Title: pheS (Phenylalanine--tRNA ligase alpha subunit), Bordetella pertussis

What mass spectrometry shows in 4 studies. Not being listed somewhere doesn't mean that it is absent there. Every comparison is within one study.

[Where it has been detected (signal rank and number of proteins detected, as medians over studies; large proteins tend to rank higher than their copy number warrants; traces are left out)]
cultured cells  rank 620 of 1500 (3 studies, 310 to 620)

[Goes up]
Bordetella pertussis Tohama I cultured in Steiner-Scholte medium; hfq deletion vs wild type, both in iron-replete medium: 7.3-fold (n=4)
Bordetella pertussis Tohama I cultured in Steiner-Scholte medium; iron-depleted vs iron-replete medium, wild type: 16-fold (n=4)

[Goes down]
Bordetella pertussis Tohama I cultured in Steiner-Scholte medium; hfq deletion vs wild type, both in iron-depleted medium: 5-fold (n=4)
Bordetella pertussis Tohama I cultured in Steiner-Scholte medium; iron-depleted vs iron-replete medium, hfq mutant: 2.2-fold (n=4)